**Equus caballus NDUFS4 NADH dehydrogenase (ubiquinone) Fe-S protein 4, 18kDa (NADH-coenzyme Q reductase) [ENSECAP00000014727]**

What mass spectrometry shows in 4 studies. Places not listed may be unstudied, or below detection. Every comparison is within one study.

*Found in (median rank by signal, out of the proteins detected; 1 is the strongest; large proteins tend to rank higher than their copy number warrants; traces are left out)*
- right ventricle | no. 260 of 4600 (1 study)
- left atrium | no. 290 of 3100 (3 studies, 290 to 710)
- left ventricle | no. 390 of 3600 (2 studies, 220 to 570)
- right atrium | no. 480 of 3900 (2 studies, 310 to 650)
- superficial digital flexor tendon | no. 1600 of 4600 (1 study)
- common digital extensor tendon | no. 1600 of 3800 (1 study)
- deep digital flexor tendon | no. 1700 of 3900 (1 study)